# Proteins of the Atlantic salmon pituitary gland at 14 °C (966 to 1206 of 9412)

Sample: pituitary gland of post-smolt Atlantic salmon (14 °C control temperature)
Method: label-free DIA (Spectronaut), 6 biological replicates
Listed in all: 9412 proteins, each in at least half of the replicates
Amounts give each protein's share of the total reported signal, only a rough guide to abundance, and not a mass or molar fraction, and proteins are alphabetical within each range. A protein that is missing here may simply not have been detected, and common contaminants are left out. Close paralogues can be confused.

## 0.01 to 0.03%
Neuroendocrine protein 7B2 (7B2); Alpha-actinin-4 isoform X6 (actn4); Apoptosis-inducing factor 1, mitochondrial isoform X1 (aifm1); Rho guanine nucleotide exchange factor 1 isoform X1 (arhgef1); Argininosuccinate lyase (asl); V-type proton ATPase subunit a (atp6v0a1); Ataxin-2-like protein isoform X1 (atxn2l); Methylglutaconyl-CoA hydratase, mitochondrial (auh); Chromogranin-A isoform X1 (chga); Catenin alpha-1 (ctnna1); Dolichyl-diphosphooligosaccharide--protein glycosyltransferase subunit DAD1 (DAD1); Dihydropteridine reductase (DHPR); Succinate dehydrogenase [ubiquinone] flavoprotein subunit, mitochondrial (DHSA); dynamin GTPase (dnm1); E2-induced gene 5 protein homolog (E2IG5); Beta-enolase (ENO3); S-formylglutathione hydrolase (ESTD); rRNA 2'-O-methyltransferase fibrillarin-like (FBRL); Far upstream element-binding protein 3 (FUBP3); 4-aminobutyrate aminotransferase, mitochondrial (GABT); N-acetylgalactosamine kinase (GALK2); Glyoxalase domain-containing protein 4 (GLOD4); Glia maturation factor (GMFB); Glucosamine-6-phosphate isomerase (GNPI); Grancalcin (GRAN); Beta-hexosaminidase (hexb); Peroxisomal multifunctional enzyme type 2 (hsd17b4); isoleucine--tRNA ligase (iars).
Eukaryotic translation initiation factor 4H (IF4H); Inositol-1-monophosphatase (impa1.3); Kinesin light chain (klc4); Galectin-3-binding protein (LG3BP); Protein lin-7 homolog (LIN7C); Talin-1 isoform X1 (LOC100380665); TRPM8 channel-associated factor homolog (LOC100380713); UDP-N-acetylglucosamine--peptide N-acetylglucosaminyltransferase 110 kDa subunit (LOC100380730); Proteasome subunit alpha type (LOC106560346); Protein ERGIC-53-like (LOC106560436); phosphoglucomutase (alpha-D-glucose-1,6-bisphosphate-dependent) (LOC106560477); SUMO-activating enzyme subunit 2 (LOC106560931); Ferritin (LOC106561011); 26S protease regulatory subunit 6A-B-like isoform X1 (LOC106561966); Sorbitol dehydrogenase (LOC106562152); Very-long-chain 3-oxoacyl-CoA reductase-B-like (LOC106562710); Vacuolar proton pump subunit B (LOC106563054); Delta-aminolevulinic acid dehydratase (LOC106563307); Pyruvate carboxylase (LOC106563498); Structural maintenance of chromosomes protein (LOC106564479); Serine hydrolase-like protein (LOC106564548); Neuroendocrine convertase 1 (LOC106565194); Guanine nucleotide-binding protein G(I)/G(S)/G(T) subunit beta-1-like (LOC106565997); Deoxyribonuclease gamma-like isoform X1 (LOC106566468); Tubulin alpha chain (LOC106567091); Heat shock 70 kDa protein 4-like (LOC106567497); Heat shock cognate 70 kDa protein-like (LOC106567641); proton-translocating NAD(P)(+) transhydrogenase (LOC106568155).
Alpha-adducin-like isoform X1 (LOC106568455); Profilin (LOC106568739); UAP56-interacting factor (LOC106568741); cAMP-dependent protein kinase (LOC106569146); Desmoplakin-like isoform X1 (LOC106569165); CUGBP Elav-like family member 3 isoform X1 (LOC106570087); Hepatoma-derived growth factor-like (LOC106570204); Collagen alpha-2(I) chain isoform X1 (LOC106570460); Histone deacetylase (LOC106570688); Transcriptional activator protein Pur-beta-like (LOC106570810); Dolichyl-diphosphooligosaccharide--protein glycosyltransferase 48 kDa subunit (LOC106572011); Protein RCC2 homolog (LOC106572241); SAP domain-containing ribonucleoprotein-like isoform X1 (LOC106572599); Ubiquitin-like modifier-activating enzyme 1 (LOC106572968); Neural cell adhesion molecule L1.1-like (LOC106572978); 60S acidic ribosomal protein P2 (LOC106572979); Ubiquitin-conjugating enzyme E2 N (LOC106573305); Myeloid-derived growth factor-like (LOC106573827); Cystathionine gamma-lyase (LOC106573862); Desmin-like (LOC106574241); Calcium-binding protein 39-like (LOC106575510); Phosphate carrier protein, mitochondrial (LOC106576021); Nucleolysin TIAR-like isoform X1 (LOC106576826); Coiled-coil domain-containing protein 6-like (LOC106577147); Ornithine aminotransferase (LOC106577392); Basal cell adhesion molecule-like isoform X1 (LOC106577531); Coronin (LOC106577574); Dynactin subunit 1 (LOC106577911).
Fibrinogen alpha chain (LOC106578169); Platelet-activating factor acetylhydrolase IB subunit gamma-like isoform X1 (LOC106578751); Acyl-coenzyme A thioesterase 9, mitochondrial-like isoform X1 (LOC106579463); Septin-2 (LOC106580435); Uncharacterized protein isoform X1 (LOC106581121); Uridine 5'-monophosphate synthase (LOC106581832); Small ubiquitin-related modifier (LOC106582552); Guanine nucleotide-binding protein G(I) subunit alpha-2-like (LOC106583193); Proliferation-associated protein 2G4-like (LOC106583219); GTP-binding protein Rheb (LOC106583224); U1 small nuclear ribonucleoprotein 70 kDa (LOC106583923); Non-specific lipid-transfer protein-like isoform X1 (LOC106584059); Protein SET-like (LOC106585454); U5 small nuclear ribonucleoprotein 200 kDa helicase (LOC106585548); Beta-2-glycoprotein 1 (LOC106585643); Transducin-like enhancer protein 4 (LOC106585991); ERO1-like protein beta isoform X1 (LOC106586106); Cystathionine beta-synthase (LOC106586691); Myosin-10 isoform X1 (LOC106587011); B-cadherin-like (LOC106587268); Dynein light intermediate chain (LOC106587279); 60S acidic ribosomal protein P2 (LOC106587490); Secernin-2-like (LOC106587987); AT-rich interactive domain-containing protein 1A-like isoform X1 (LOC106588635); Biotinidase-like (LOC106588750); Protein phosphatase 1B-like isoform X1 (LOC106589410); Ras-related protein Rab-3 (LOC106589699); Tyrosine-protein kinase (LOC106590138).
Cullin-associated NEDD8-dissociated protein 1 (LOC106591200); Polypyrimidine tract-binding protein 3-like (LOC106592370); ATP-dependent 6-phosphofructokinase, liver type-like (LOC106593347); Protein 4.1-like (LOC106596109); Alpha-2-HS-glycoprotein-like (LOC106598792); Laminin subunit gamma-1-like (LOC106599430); Rab11 family-interacting protein 1-like isoform X1 (LOC106600640); 26S proteasome non-ATPase regulatory subunit 11 isoform X1 (LOC106600937); Glucosidase 2 subunit beta (LOC106601057); Neuronal pentraxin-1-like (LOC106601408); Growth arrest-specific protein 7-like isoform X1 (LOC106601502); Acidic leucine-rich nuclear phosphoprotein 32 family member (LOC106602331); H/ACA ribonucleoprotein complex subunit (LOC106604513); Signal recognition particle subunit SRP72 (LOC106604623); SWI/SNF complex subunit SMARCC1-like isoform X1 (LOC106605342); Aldehyde dehydrogenase, mitochondrial-like (LOC106605645); Collagen alpha-1(XIV) chain-like (LOC106605800); 40S ribosomal protein S27 (LOC106605923); Uncharacterized protein (LOC106605942); cAMP-dependent protein kinase type I-alpha regulatory subunit-like isoform X1 (LOC106606198); Rho GDP-dissociation inhibitor 2-like (LOC106606230); EGF-like domain-containing protein (LOC106606371); 40S ribosomal protein S17 (LOC106607915); GMP reductase (LOC106608854); Prostaglandin reductase 1 (LOC106608861); Endoplasmin-like (LOC106609356); Protein lin-7 homolog (LOC106609408); NADH-cytochrome b5 reductase (LOC106609412).
Cytoskeleton-associated protein 4-like (LOC106609562); Endophilin-A1-like isoform X1 (LOC106610295); Glycoprotein hormones alpha chain (LOC106610688); enoyl-CoA hydratase (LOC106611334); SUMO-activating enzyme subunit 1-like (LOC106612594); Antithrombin-III-like (LOC106613587); Dihydrolipoamide acetyltransferase component of pyruvate dehydrogenase complex (LOC106613594); Ras-related protein Rab-8A (LOC106613698); Methylcrotonoyl-CoA carboxylase subunit alpha, mitochondrial-like (LOC106613934); Leucine-rich PPR motif-containing protein, mitochondrial (lrpprc); U6 snRNA-associated Sm-like protein LSm3 (LSM3); Microtubule-associated protein RP/EB family member 1 isoform X1 (mare1); methylcrotonoyl-CoA carboxylase (MCCC2); NADH dehydrogenase [ubiquinone] iron-sulfur protein 3, mitochondrial (NDUS3); NADH dehydrogenase [ubiquinone] flavoprotein 1, mitochondrial (NDUV1); Nucleoside diphosphate kinase (nme1); Nicotinamide-nucleotide adenylyltransferase (NMNA1); Nucleophosmin (npm); Phospholipase A-2-activating protein (PLAP); Serine/threonine-protein phosphatase (PP1G); Protein phosphatase 1B isoform X1 (ppm1b); Proteasome subunit alpha type (PSA6); Complex III subunit 9 (QCR9); Ras-related protein Rab-7a (RAB7A); 40S ribosomal protein S10 (rps10); Deoxynucleoside triphosphate triphosphohydrolase SAMHD1 (samhd1); Squamous cell carcinoma antigen recognized by T-cells 3 isoform X1 (sart3); Protein transport protein Sec61 subunit beta (SC61B).
Splicing factor 3B subunit 2 isoform X1 (sf3b2); Splicing factor, arginine/serine-rich 6 isoform X1 (sfrs6); Sorting nexin-2 isoform X1 (snx2); Suppressor of tumorigenicity 14 protein (st14); Stathmin (STMN1); Phenylalanine--tRNA ligase beta subunit (SYFB); Prostaglandin E synthase 3 (TEBP); Tenascin-R isoform X1 (tnr); Ubiquitin fusion degradation protein 1 homolog (UFD1); Vacuolar protein sorting-associated protein 45 isoform X1 (vps45); YjeF N-terminal domain-containing protein 3 (yjefn3).

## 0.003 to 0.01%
Acyl-coenzyme A oxidase (acoxl); 2-oxoisovalerate dehydrogenase subunit alpha (bckdha); Bleomycin hydrolase (blmh); DnaJ homolog subfamily C member 16 (djc16); Cytoplasmic dynein 1 heavy chain 1 isoform X2 (dync1h1); Erlin-2 (ERLN2); glutamate dehydrogenase (gdh3.1); DnaJ homolog subfamily A member 2-like (LOC106561246); Protein transport protein Sec31A-like isoform X1 (LOC106562280).
Transmembrane emp24 domain-containing protein 2-like isoform X1 (LOC106562632); Acetyltransferase component of pyruvate dehydrogenase complex (LOC106563967); Neuronal-specific septin-3-like (LOC106564541); Complement C3-like (LOC106564830); Dihydropyrimidinase-related protein 2-like (LOC106565238); Prolargin-like isoform X1 (LOC106565326); Heterogeneous nuclear ribonucleoprotein L-like isoform X1 (LOC106567630); Phosphatidylinositol transfer protein beta isoform-like isoform X1 (LOC106568278); Dihydrolipoyllysine-residue succinyltransferase component of 2-oxoglutarate dehydrogenase complex, mitochondrial (LOC106571041).
Transketolase-like (LOC106571977); Isocitrate dehydrogenase (LOC106572708); Glycerol-3-phosphate dehydrogenase, mitochondrial (LOC106575774); Sidoreflexin (LOC106577244); Drebrin-like protein isoform X1 (LOC106579831); Uncharacterized protein isoform X1 (LOC106579955); Serine/arginine repetitive matrix protein 1-like (LOC106582233); Copine-5-like isoform X1 (LOC106582685); Succinate--CoA ligase (LOC106583035).
Enoyl-CoA hydratase domain-containing protein 2, mitochondrial-like isoform X1 (LOC106584286); Vesicle-trafficking protein SEC22b-B-like isoform X1 (LOC106584381); Ras-related protein ORAB-1-like (LOC106585917); Src substrate cortactin-like isoform X1 (LOC106587066); RNA helicase (LOC106588346); Pyruvate dehydrogenase E1 component subunit alpha (LOC106590467); Polypyrimidine tract-binding protein 2-like isoform X1 (LOC106590652); Uncharacterized protein LOC106591099 isoform X1 (LOC106591099); Cullin-associated NEDD8-dissociated protein 1-like (LOC106591149).
Fascin-like (LOC106593115); Endoplasmic reticulum resident protein 44-like (LOC106597499); Microtubule-associated protein (LOC106600872); Ras GTPase-activating protein-binding protein 2-like isoform X2 (LOC106602321); Peroxiredoxin-5 (LOC106603145); Nucleophosmin (LOC106603211); Core histone macro-H2A (LOC106603967); BTB/POZ domain-containing protein 17-like isoform X1 (LOC106606358); Microtubule-associated protein (LOC106607459).
Echinoderm microtubule-associated protein-like 6 isoform X1 (LOC106608004); Branchpoint-bridging protein (LOC106608594); Ovochymase-2-like isoform X1 (LOC106610245); Unconventional myosin-Ic-like isoform X2 (LOC106612655); Elongation factor 2-like isoform X2 (LOC106613766); Dual specificity mitogen-activated protein kinase kinase 2 (MP2K2); NADH dehydrogenase [ubiquinone] 1 alpha subcomplex subunit 10, mitochondrial (NDUAA); NADH dehydrogenase [ubiquinone] 1 beta subcomplex subunit 3 (NDUB3); Ribonucloprotein (NH2L1).
ADP-sugar pyrophosphatase (NUDT5); 6-phosphofructo-2-kinase/fructose-2, 6-bisphosphatase 2 isoform X1 (pfkfb2); Pre-mRNA-processing factor 39 isoform X1 (prpf39); Sorting nexin-12 isoform X1 (snx12); SPARC (SPRC); Syntaxin-1B (STX1B); Tropomyosin alpha-4 chain (TPM4); SUMO-conjugating enzyme UBC9-B (UBC9B).